## Chlorocebus sabaeus TRIOBP – TRIO and F-actin binding protein

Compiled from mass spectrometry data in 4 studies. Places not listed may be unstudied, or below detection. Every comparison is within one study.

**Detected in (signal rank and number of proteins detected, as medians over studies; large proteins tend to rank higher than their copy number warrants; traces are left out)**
* Vero E6 cells — #2000 of 5100 (2 studies, 620 to 3500)
* Vero E6 cells (Chlorocebus sabaeus with Severe acute respiratory syndrome coronavirus 2) — #2100 of 4400 (3 studies, 690 to 3400)
* COS-7 cells — #3700 of 7900 (1 study)